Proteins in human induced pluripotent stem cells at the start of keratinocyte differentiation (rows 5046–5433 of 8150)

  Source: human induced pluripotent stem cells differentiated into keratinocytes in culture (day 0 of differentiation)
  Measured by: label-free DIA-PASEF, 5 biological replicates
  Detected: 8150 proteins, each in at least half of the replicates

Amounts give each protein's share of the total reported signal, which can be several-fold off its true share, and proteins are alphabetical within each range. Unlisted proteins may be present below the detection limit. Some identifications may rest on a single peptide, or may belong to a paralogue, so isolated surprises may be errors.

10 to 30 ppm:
gene	protein_id	protein
AAMDC	Q9H7C9	Mth938 domain-containing protein
ABAT	P80404	4-aminobutyrate aminotransferase, mitochondrial
ABCC4	O15439	ATP-binding cassette sub-family C member 4
ABCD4	O14678	Lysosomal cobalamin transporter ABCD4
AFF4	Q9UHB7	AF4/FMR2 family member 4
AGA	P20933	N(4)-(beta-N-acetylglucosaminyl)-L-asparaginase
AHCYL2	Q96HN2	Adenosylhomocysteinase 3
AJUBA	Q96IF1	LIM domain-containing protein ajuba
AKAP1	Q92667	A-kinase anchor protein 1, mitochondrial
AKNA	Q7Z591	Microtubule organization protein AKNA
ALDH5A1	P51649	Succinate-semialdehyde dehydrogenase, mitochondrial
ALKBH4	Q9NXW9	Alpha-ketoglutarate-dependent dioxygenase alkB homolog 4
APBA3	O96018	Amyloid-beta A4 precursor protein-binding family A member 3
ARFGEF3	Q5TH69	Brefeldin A-inhibited guanine nucleotide-exchange protein 3
ARHGAP12	Q8IWW6	Rho GTPase-activating protein 12
ARHGAP8	P85298	Rho GTPase-activating protein 8
ARHGEF10L	Q9HCE6	Rho guanine nucleotide exchange factor 10-like protein
ARMH3	Q5T2E6	Armadillo-like helical domain-containing protein 3
ARNT	P27540	Aryl hydrocarbon receptor nuclear translocator
ARPIN	Q7Z6K5	Arpin
ATE1	O95260	Arginyl-tRNA--protein transferase 1
ATP11C	Q8NB49	Phospholipid-transporting ATPase IG
AUTS2	Q8WXX7	Autism susceptibility gene 2 protein
B4GALT4	O60513	Beta-1,4-galactosyltransferase 4
BAG3	O95817	BAG family molecular chaperone regulator 3
BAIAP2	Q9UQB8	BAR/IMD domain-containing adapter protein 2
BANF1	O75531	Barrier-to-autointegration factor
BCAP29	Q9UHQ4	B-cell receptor-associated protein 29
BICD2	Q8TD16	Protein bicaudal D homolog 2
BLTP3A	Q6BDS2	Bridge-like lipid transfer protein family member 3A
BPNT2	Q9NX62	Golgi-resident adenosine 3',5'-bisphosphate 3'-phosphatase
BRAF	P15056	Serine/threonine-protein kinase B-raf
BRAP	Q7Z569	BRCA1-associated protein
BSCL2	Q96G97	Seipin
BTD	P43251	Biotinidase
C16orf87	Q6PH81	UPF0547 protein C16orf87
C1D	Q13901	Nuclear nucleic acid-binding protein C1D
C1GALT1C1	Q96EU7	C1GALT1-specific chaperone 1
C3orf38	Q5JPI3	Uncharacterized protein C3orf38
C5orf22	Q49AR2	UPF0489 protein C5orf22
C6orf132	Q5T0Z8	Uncharacterized protein C6orf132
CA2	P00918	Carbonic anhydrase 2
CABIN1	Q9Y6J0	Calcineurin-binding protein cabin-1
CACUL1	Q86Y37	CDK2-associated and cullin domain-containing protein 1
CAMKMT	Q7Z624	Calmodulin-lysine N-methyltransferase
CAMKV	Q8NCB2	CaM kinase-like vesicle-associated protein
CANT1	Q8WVQ1	Soluble calcium-activated nucleotidase 1
CCDC174	Q6PII3	Coiled-coil domain-containing protein 174
CCDC90B	Q9GZT6	Coiled-coil domain-containing protein 90B, mitochondrial
CCDC91	Q7Z6B0	Coiled-coil domain-containing protein 91
CDC42SE2	Q9NRR3	CDC42 small effector protein 2
CDC7	O00311	Cell division cycle 7-related protein kinase
CDK12	Q9NYV4	Cyclin-dependent kinase 12
CDS2	O95674	Phosphatidate cytidylyltransferase 2
CEBPB	P17676	CCAAT/enhancer-binding protein beta
CEP41	Q9BYV8	Centrosomal protein of 41 kDa
CEP44	Q9C0F1	Centrosomal protein of 44 kDa
CERS1	P27544	Ceramide synthase 1
CERS4	Q9HA82	Ceramide synthase 4
CERS5	Q8N5B7	Ceramide synthase 5
CHMP1A	Q9HD42	Charged multivesicular body protein 1a
CHN1	P15882	N-chimaerin
CHPF	Q8IZ52	Chondroitin sulfate synthase 2
CLASRP	Q8N2M8	CLK4-associating serine/arginine rich protein
CLCN3	P51790	H(+)/Cl(-) exchange transporter 3
CLIP1	P30622	CAP-Gly domain-containing linker protein 1
CLN5	O75503	Bis(monoacylglycero)phosphate synthase CLN5
CLYBL	Q8N0X4	Citramalyl-CoA lyase, mitochondrial
CNNM3	Q8NE01	Metal transporter CNNM3
CNTNAP3	Q9BZ76	Contactin-associated protein-like 3
COA6	Q5JTJ3	Cytochrome c oxidase assembly factor 6 homolog
COG7	P83436	Conserved oligomeric Golgi complex subunit 7
COMMD4	Q9H0A8	COMM domain-containing protein 4
COMMD7	Q86VX2	COMM domain-containing protein 7
COMTD1	Q86VU5	Catechol O-methyltransferase domain-containing protein 1
CORO1A	P31146	Coronin-1A
COX18	Q8N8Q8	Cytochrome c oxidase assembly protein COX18, mitochondrial
CPS1	P31327	Carbamoyl-phosphate synthase [ammonia], mitochondrial
CRAT	P43155	Carnitine O-acetyltransferase
CRY2	Q49AN0	Cryptochrome-2
CTU1	Q7Z7A3	Cytoplasmic tRNA 2-thiolation protein 1
CUX1	P39880	Homeobox protein cut-like 1
CWF19L2	Q2TBE0	CWF19-like protein 2
CYHR1	Q6ZMK1	
DAB2IP	Q5VWQ8	Disabled homolog 2-interacting protein
DCAF5	Q96JK2	DDB1- and CUL4-associated factor 5
DCTN6	O00399	Dynactin subunit 6
DDX11	Q96FC9	ATP-dependent DNA helicase DDX11
DDX55	Q8NHQ9	ATP-dependent RNA helicase DDX55
DERL2	Q9GZP9	Derlin-2
DGCR8	Q8WYQ5	Microprocessor complex subunit DGCR8
DGKA	P23743	Diacylglycerol kinase alpha
DHRS1	Q96LJ7	Dehydrogenase/reductase SDR family member 1
DNTTIP1	Q9H147	Deoxynucleotidyltransferase terminal-interacting protein 1
DPH7	Q9BTV6	Diphthine methyltransferase
DTNB	O60941	Dystrobrevin beta
DUS1L	Q6P1R4	tRNA-dihydrouridine(16/17) synthase [NAD(P)(+)]-like
EDRF1	Q3B7T1	Erythroid differentiation-related factor 1
EHBP1	Q8NDI1	EH domain-binding protein 1
EML2	O95834	Echinoderm microtubule-associated protein-like 2
EPC2	Q52LR7	Enhancer of polycomb homolog 2
EPS8L1	Q8TE68	Epidermal growth factor receptor kinase substrate 8-like protein 1
FAM111B	Q6SJ93	Serine protease FAM111B
FAM117B	Q6P1L5	Protein FAM117B
FAM120C	Q9NX05	Constitutive coactivator of PPAR-gamma-like protein 2
FAM124A	Q86V42	Protein FAM124A
FAM193A	P78312	Protein FAM193A
FAM76A	Q8TAV0	Protein FAM76A
FAM76B	Q5HYJ3	Protein FAM76B
FAM83F	Q8NEG4	Protein FAM83F
FAN1	Q9Y2M0	Fanconi-associated nuclease 1
FASTKD1	Q53R41	FAST kinase domain-containing protein 1, mitochondrial
FBXL12	Q9NXK8	F-box/LRR-repeat protein 12
FBXO17	Q96EF6	F-box only protein 17
FGR	P09769	Tyrosine-protein kinase Fgr
FKBP1B	P68106	Peptidyl-prolyl cis-trans isomerase FKBP1B
FNDC3B	Q53EP0	Fibronectin type III domain-containing protein 3B
FREM2	Q5SZK8	FRAS1-related extracellular matrix protein 2
FRYL	O94915	Protein furry homolog-like
FUT8	Q9BYC5	Alpha-(1,6)-fucosyltransferase
FYCO1	Q9BQS8	FYVE and coiled-coil domain-containing protein 1
G6PC3	Q9BUM1	Glucose-6-phosphatase 3
GALNT17	Q6IS24	Polypeptide N-acetylgalactosaminyltransferase 17
GALNT3	Q14435	Polypeptide N-acetylgalactosaminyltransferase 3
GDAP1L1	Q96MZ0	Ganglioside-induced differentiation-associated protein 1-like 1
GDPD1	Q8N9F7	Lysophospholipase D GDPD1
GGT7	Q9UJ14	Glutathione hydrolase 7
GJC1	P36383	Gap junction gamma-1 protein
GLCCI1	Q86VQ1	Glucocorticoid-induced transcript 1 protein
GPAM	Q9HCL2	Glycerol-3-phosphate acyltransferase 1, mitochondrial
GSTT2/GSTT2B	P0CG29	Glutathione S-transferase theta-2
GTF2H3	Q13889	General transcription factor IIH subunit 3
GTSE1	Q9NYZ3	G2 and S phase-expressed protein 1
GUF1	Q8N442	Translation factor GUF1, mitochondrial
GXYLT1	Q4G148	Glucoside xylosyltransferase 1
HAUS2	Q9NVX0	HAUS augmin-like complex subunit 2
HDHD3	Q9BSH5	Haloacid dehalogenase-like hydrolase domain-containing protein 3
HEATR5B	Q9P2D3	HEAT repeat-containing protein 5B
HELZ	P42694	Probable helicase with zinc finger domain
HIGD2A	Q9BW72	HIG1 domain family member 2A, mitochondrial
HMGN1	P05114	Non-histone chromosomal protein HMG-14
HMMR	O75330	Hyaluronan mediated motility receptor
HOOK3	Q86VS8	Protein Hook homolog 3
HPS5	Q9UPZ3	BLOC-2 complex member HPS5
HSPB8	Q9UJY1	Heat shock protein beta-8
IBA57	Q5T440	Iron-sulfur cluster assembly factor IBA57, mitochondrial
IFT122	Q9HBG6	Intraflagellar transport protein 122 homolog
IFT74	Q96LB3	Intraflagellar transport protein 74 homolog
IKBKB	O14920	Inhibitor of nuclear factor kappa-B kinase subunit beta
INPP5F	Q9Y2H2	Phosphatidylinositide phosphatase SAC2
INSR	P06213	Insulin receptor
IRS1	P35568	Insulin receptor substrate 1
ISCA2	Q86U28	Iron-sulfur cluster assembly 2 homolog, mitochondrial
ITGA7	Q13683	Integrin alpha-7
ITIH5	Q86UX2	Inter-alpha-trypsin inhibitor heavy chain H5
ITM2B	Q9Y287	Integral membrane protein 2B
JMJD7	P0C870	Bifunctional peptidase and (3S)-lysyl hydroxylase JMJD7
KATNA1	O75449	Katanin p60 ATPase-containing subunit A1
KBTBD11	O94819	Kelch repeat and BTB domain-containing protein 11
KBTBD7	Q8WVZ9	Kelch repeat and BTB domain-containing protein 7
KDM5A	P29375	Lysine-specific demethylase 5A
KDM5B	Q9UGL1	Lysine-specific demethylase 5B
KDM6A	O15550	Lysine-specific demethylase 6A
KHDC4	Q7Z7F0	KH homology domain-containing protein 4
KIAA0319L	Q8IZA0	Dyslexia-associated protein KIAA0319-like protein
KIAA1143	Q96AT1	Uncharacterized protein KIAA1143
KIF5A	Q12840	Kinesin heavy chain isoform 5A
KIRREL1	Q96J84	Kin of IRRE-like protein 1
KLHDC2	Q9Y2U9	Kelch domain-containing protein 2
KLHL9	Q9P2J3	Kelch-like protein 9
KMT2C	Q8NEZ4	Histone-lysine N-methyltransferase 2C
KRT24	Q2M2I5	Keratin, type I cytoskeletal 24
KRT77	Q7Z794	Keratin, type II cytoskeletal 1b
L1CAM	P32004	Neural cell adhesion molecule L1
LDHD	Q86WU2	Probable D-lactate dehydrogenase, mitochondrial
LDLR	P01130	Low-density lipoprotein receptor
LIMK1	P53667	LIM domain kinase 1
LRIG1	Q96JA1	Leucine-rich repeats and immunoglobulin-like domains protein 1
LRRC14	Q15048	Leucine-rich repeat-containing protein 14
MAD2L1BP	Q15013	MAD2L1-binding protein
MAGI3	Q5TCQ9	Membrane-associated guanylate kinase, WW and PDZ domain-containing protein 3
MAN2C1	Q9NTJ4	Alpha-mannosidase 2C1
MAPK9	P45984	Mitogen-activated protein kinase 9
MCAT	Q8IVS2	Malonyl-CoA-acyl carrier protein transacylase, mitochondrial
MCRS1	Q96EZ8	Microspherule protein 1
MEX3D	Q86XN8	RNA-binding protein MEX3D
MGAT2	Q10469	Alpha-1,6-mannosyl-glycoprotein 2-beta-N-acetylglucosaminyltransferase
MID1	O15344	E3 ubiquitin-protein ligase Midline-1
MIDEAS	Q6PJG2	Mitotic deacetylase-associated SANT domain protein
MMADHC	Q9H3L0	Cobalamin trafficking protein CblD
MON1A	Q86VX9	Vacuolar fusion protein MON1 homolog A
MOSPD2	Q8NHP6	Motile sperm domain-containing protein 2
MOXD1	Q6UVY6	DBH-like monooxygenase protein 1
MPHOSPH6	Q99547	M-phase phosphoprotein 6
MRPS24	Q96EL2	Small ribosomal subunit protein uS3m
MT-ATP8	P03928	ATP synthase F(0) complex subunit 8
MTMR1	Q13613	Phosphatidylinositol-3-phosphate phosphatase MTMR1
MTMR12	Q9C0I1	Myotubularin-related protein 12
MTMR9	Q96QG7	Myotubularin-related protein 9
MUTYH	Q9UIF7	Adenine DNA glycosylase
MVK	Q03426	Mevalonate kinase
MZT2B/MZT2A	Q6NZ67	Mitotic-spindle organizing protein 2B
NAA20	P61599	N-alpha-acetyltransferase 20
NADK	O95544	NAD kinase
NAV2	Q8IVL1	Neuron navigator 2
NBEA	Q8NFP9	Neurobeachin
NBEAL2	Q6ZNJ1	Neurobeachin-like protein 2
NDOR1	Q9UHB4	NADPH-dependent diflavin oxidoreductase 1
NECAP1	Q8NC96	Adaptin ear-binding coat-associated protein 1
NFRKB	Q6P4R8	Nuclear factor related to kappa-B-binding protein
NHERF2	Q15599	Na(+)/H(+) exchange regulatory cofactor NHE-RF2
NHSL3	Q9P206	NHS-like protein 3
NME7	Q9Y5B8	Nucleoside diphosphate kinase homolog 7
NPEPL1	Q8NDH3	Probable aminopeptidase NPEPL1
NR2C1	P13056	Nuclear receptor subfamily 2 group C member 1
NTAN1	Q96AB6	Protein N-terminal asparagine amidohydrolase
NUS1	Q96E22	Dehydrodolichyl diphosphate synthase complex subunit NUS1
NYNRIN	Q9P2P1	Protein NYNRIN
OGDHL	Q9ULD0	2-oxoglutarate dehydrogenase-like, mitochondrial
ORC1	Q13415	Origin recognition complex subunit 1
OVCA2	Q8WZ82	Esterase OVCA2
PALD1	Q9ULE6	Paladin
PAN2	Q504Q3	PAN2-PAN3 deadenylation complex catalytic subunit PAN2
PCGF1	Q9BSM1	Polycomb group RING finger protein 1
PCYOX1L	Q8NBM8	Prenylcysteine oxidase 1-like
PDP1	Q9P0J1	[Pyruvate dehydrogenase [acetyl-transferring]]-phosphatase 1, mitochondrial
PEX26	Q7Z412	Peroxisome assembly protein 26
PHF10	Q8WUB8	PHD finger protein 10
PHYH	O14832	Phytanoyl-CoA dioxygenase, peroxisomal
PIMREG	Q9BSJ6	Protein PIMREG
PITPNM2	Q9BZ72	Membrane-associated phosphatidylinositol transfer protein 2
PLD1	Q13393	Phospholipase D1
PLEKHA1	Q9HB21	Pleckstrin homology domain-containing family A member 1
PLEKHF2	Q9H8W4	Pleckstrin homology domain-containing family F member 2
PLSCR1	O15162	Phospholipid scramblase 1
PLXNA1	Q9UIW2	Plexin-A1
PNPLA4	P41247	Patatin-like phospholipase domain-containing protein 4
POLG2	Q9UHN1	DNA polymerase subunit gamma-2
POP5	Q969H6	Ribonuclease P/MRP protein subunit POP5
PPP2R2D	Q66LE6	Serine/threonine-protein phosphatase 2A 55 kDa regulatory subunit B delta isoform
PPP6R1	Q9UPN7	Serine/threonine-protein phosphatase 6 regulatory subunit 1
PRMT6	Q96LA8	Protein arginine N-methyltransferase 6
PROCR	Q9UNN8	Endothelial protein C receptor
PRR14L	Q5THK1	Protein PRR14L
PRSS8	Q16651	Prostasin
PTRH1	Q86Y79	Peptidyl-tRNA hydrolase
PURA	Q00577	Transcriptional activator protein Pur-alpha
R3HDM1	Q15032	R3H domain-containing protein 1
RAB12	Q6IQ22	Ras-related protein Rab-12
RAB22A	Q9UL26	Ras-related protein Rab-22A
RAB3C	Q96E17	Ras-related protein Rab-3C
RAB6B	Q9NRW1	Ras-related protein Rab-6B
RABGEF1	Q9UJ41	Rab5 GDP/GTP exchange factor
RABL2A/RABL2B	Q9UBK7	Rab-like protein 2A
RAD54L2	Q9Y4B4	Helicase ARIP4
RALGAPA2	Q2PPJ7	Ral GTPase-activating protein subunit alpha-2
RAMAC	Q9BTL3	RNA guanine-N7 methyltransferase activating subunit
RAP2C	Q9Y3L5	Ras-related protein Rap-2c
RAVER2	Q9HCJ3	Ribonucleoprotein PTB-binding 2
RBBP6	Q7Z6E9	E3 ubiquitin-protein ligase RBBP6
REEP6	Q96HR9	Receptor expression-enhancing protein 6
RGPD5	Q99666	RANBP2-like and GRIP domain-containing protein 5/6
RNF13	O43567	E3 ubiquitin-protein ligase RNF13
RNF170	Q96K19	E3 ubiquitin-protein ligase RNF170
RNF25	Q96BH1	E3 ubiquitin-protein ligase RNF25
RNF31	Q96EP0	E3 ubiquitin-protein ligase RNF31
RNF5	Q99942	E3 ubiquitin-protein ligase RNF5
ROM1	Q03395	Rod outer segment membrane protein 1
RPE	Q96AT9	Ribulose-phosphate 3-epimerase
RPUSD4	Q96CM3	Pseudouridylate synthase RPUSD4, mitochondrial
RSBN1L	Q6PCB5	Lysine-specific demethylase RSBN1L
RTKN2	Q8IZC4	Rhotekin-2
RYBP	Q8N488	RING1 and YY1-binding protein
S100A11	P31949	Protein S100-A11
SALL1	Q9NSC2	Sal-like protein 1
SAMD4B	Q5PRF9	Protein Smaug homolog 2
SASH1	O94885	SAM and SH3 domain-containing protein 1
SCAMP4	Q969E2	Secretory carrier-associated membrane protein 4
SCARB1	Q8WTV0	Scavenger receptor class B member 1
SDC2	P34741	Syndecan-2
SECISBP2L	Q93073	Selenocysteine insertion sequence-binding protein 2-like
SEMA4B	Q9NPR2	Semaphorin-4B
SEPSECS	Q9HD40	O-phosphoseryl-tRNA(Sec) selenium transferase
SEPTIN6	Q14141	Septin-6
SERPINB8	P50452	Serpin B8
SESN3	P58005	Sestrin-3
SESTD1	Q86VW0	SEC14 domain and spectrin repeat-containing protein 1
SETMAR	Q53H47	Histone-lysine N-methyltransferase SETMAR
SFRP2	Q96HF1	Secreted frizzled-related protein 2
SH3D19	Q5HYK7	SH3 domain-containing protein 19
SHKBP1	Q8TBC3	SH3KBP1-binding protein 1
SIGMAR1	Q99720	Sigma non-opioid intracellular receptor 1
SIRT3	Q9NTG7	NAD-dependent protein deacetylase sirtuin-3, mitochondrial
SIX5	Q8N196	Homeobox protein SIX5
SLC12A6	Q9UHW9	Solute carrier family 12 member 6
SLC25A19	Q9HC21	Mitochondrial thiamine pyrophosphate carrier
SLC25A20	O43772	Mitochondrial carnitine/acylcarnitine carrier protein
SLC27A1	Q6PCB7	Long-chain fatty acid transport protein 1
SLC30A1	Q9Y6M5	Proton-coupled zinc antiporter SLC30A1
SLC30A9	Q6PML9	Proton-coupled zinc antiporter SLC30A9, mitochondrial
SLC39A11	Q8N1S5	Zinc transporter ZIP11
SLC39A6	Q13433	Zinc transporter ZIP6
SLC4A2	P04920	Anion exchange protein 2
SMARCAL1	Q9NZC9	SWI/SNF-related matrix-associated actin-dependent regulator of chromatin subfamily A-like protein 1
SMCR8	Q8TEV9	Guanine nucleotide exchange protein SMCR8
SMIM20	Q8N5G0	Small integral membrane protein 20
SMNDC1	O75940	Survival of motor neuron-related-splicing factor 30
SNX33	Q8WV41	Sorting nexin-33
SNX8	Q9Y5X2	Sorting nexin-8
SOWAHC	Q53LP3	Ankyrin repeat domain-containing protein SOWAHC
SP1	P08047	Transcription factor Sp1
SPATA7	Q9P0W8	Spermatogenesis-associated protein 7
SPG7	Q9UQ90	Mitochondrial inner membrane m-AAA protease component paraplegin
SPPL2B	Q8TCT7	Signal peptide peptidase-like 2B
SRFBP1	Q8NEF9	Serum response factor-binding protein 1
SRR	Q9GZT4	Serine racemase
STAM2	O75886	Signal transducing adapter molecule 2
STEAP3	Q658P3	Metalloreductase STEAP3
STK17A	Q9UEE5	Serine/threonine-protein kinase 17A
STK38L	Q9Y2H1	Serine/threonine-protein kinase 38-like
STX6	O43752	Syntaxin-6
SUV39H2	Q9H5I1	Histone-lysine N-methyltransferase SUV39H2
SV2A	Q7L0J3	Synaptic vesicle glycoprotein 2A
SYF2	O95926	Pre-mRNA-splicing factor SYF2
SYNGR1	O43759	Synaptogyrin-1
SYNRG	Q9UMZ2	Synergin gamma
TAF4	O00268	Transcription initiation factor TFIID subunit 4
TAOK2	Q9UL54	Serine/threonine-protein kinase TAO2
TAP1	Q03518	Antigen peptide transporter 1
TCF3	P15923	Transcription factor E2-alpha
TEAD4	Q15561	Transcriptional enhancer factor TEF-3
TECPR2	O15040	Tectonin beta-propeller repeat-containing protein 2
THAP12	O43422	52 kDa repressor of the inhibitor of the protein kinase
TIPIN	Q9BVW5	TIMELESS-interacting protein
TM9SF1	O15321	Transmembrane 9 superfamily member 1
TMEM192	Q8IY95	Transmembrane protein 192
TMEM35A	Q53FP2	Novel acetylcholine receptor chaperone
TMEM63A	O94886	Mechanosensitive cation channel TMEM63A
TMLHE	Q9NVH6	Trimethyllysine dioxygenase, mitochondrial
TOM1L1	O75674	TOM1-like protein 1
TOPBP1	Q92547	DNA topoisomerase 2-binding protein 1
TPRG1L	Q5T0D9	Tumor protein p63-regulated gene 1-like protein
TRAM1	Q15629	Translocating chain-associated membrane protein 1
TRAPPC2/TRAPPC2B	P0DI81	Trafficking protein particle complex subunit 2
TRIM21	P19474	E3 ubiquitin-protein ligase TRIM21
TRIM26	Q12899	Tripartite motif-containing protein 26
TRIM32	Q13049	E3 ubiquitin-protein ligase TRIM32
TRNAU1AP	Q9NX07	tRNA selenocysteine 1-associated protein 1
TRPT1	Q86TN4	tRNA 2'-phosphotransferase 1
TTC9	Q92623	Tetratricopeptide repeat protein 9A
TUBGCP6	Q96RT7	Gamma-tubulin complex component 6
TXNDC15	Q96J42	Thioredoxin domain-containing protein 15
TYW1	Q9NV66	S-adenosyl-L-methionine-dependent tRNA 4-demethylwyosine synthase TYW1
TYW3	Q6IPR3	tRNA wybutosine-synthesizing protein 3 homolog
UBE2A	P49459	Ubiquitin-conjugating enzyme E2 A
UBE2D4	Q9Y2X8	Ubiquitin-conjugating enzyme E2 D4
UBL4A	P11441	Ubiquitin-like protein 4A
USP34	Q70CQ2	Ubiquitin carboxyl-terminal hydrolase 34
USP36	Q9P275	Ubiquitin carboxyl-terminal hydrolase 36
USP42	Q9H9J4	Ubiquitin carboxyl-terminal hydrolase 42
UTP23	Q9BRU9	rRNA-processing protein UTP23 homolog
VAMP7	P51809	Vesicle-associated membrane protein 7
VEZF1	Q14119	Vascular endothelial zinc finger 1
VIL1	P09327	Villin-1
VLDLR	P98155	Very low-density lipoprotein receptor
VMA12	Q8N511	Vacuolar ATPase assembly protein VMA12
VPS26B	Q4G0F5	Vacuolar protein sorting-associated protein 26B
VPS26C	O14972	Vacuolar protein sorting-associated protein 26C
VPS41	P49754	Vacuolar protein sorting-associated protein 41 homolog
VPS8	Q8N3P4	Vacuolar protein sorting-associated protein 8 homolog
WDFY3	Q8IZQ1	WD repeat and FYVE domain-containing protein 3
WDR62	O43379	WD repeat-containing protein 62
WWC2	Q6AWC2	Protein WWC2
YBEY	P58557	Endoribonuclease YbeY
YBX2	Q9Y2T7	Y-box-binding protein 2
YIF1A	O95070	Protein YIF1A
ZFAND1	Q8TCF1	AN1-type zinc finger protein 1
ZFAND3	Q9H8U3	AN1-type zinc finger protein 3
ZFP2	Q6ZN57	Zinc finger protein ZFP2
ZFP82	Q8N141	Zinc finger protein 82 homolog
ZNF146	Q15072	Zinc finger protein OZF
ZNF48	Q96MX3	Zinc finger protein 48
ZNF544	Q6NX49	Zinc finger protein 544
ZNF574	Q6ZN55	Zinc finger protein 574
ZNF581	Q9P0T4	Zinc finger protein 581
ZNF593	O00488	Zinc finger protein 593
ZNF598	Q86UK7	E3 ubiquitin-protein ligase ZNF598
ZNG1B/ZNG1A	Q8IUF1	Zinc-regulated GTPase metalloprotein activator 1B